# Tb927.10.7990 – replication factor C subunit 3, putative, Trypanosoma brucei

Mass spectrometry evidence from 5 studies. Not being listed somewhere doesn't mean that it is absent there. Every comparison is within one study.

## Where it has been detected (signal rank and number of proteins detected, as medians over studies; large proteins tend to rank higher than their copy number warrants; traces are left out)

• bloodstream form: no. 2000 of 3900 (1 study)
• cultured cells: no. 2100 of 3700 (3 studies, 1200 to 2100)

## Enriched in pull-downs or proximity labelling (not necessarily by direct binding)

• anti-GFP pull-downs from procyclic-form Trypanosoma brucei brucei cells | eYFP-MVP1 pull-down vs untagged parental control, Triton X-100 low salt | 5.7× (n=3)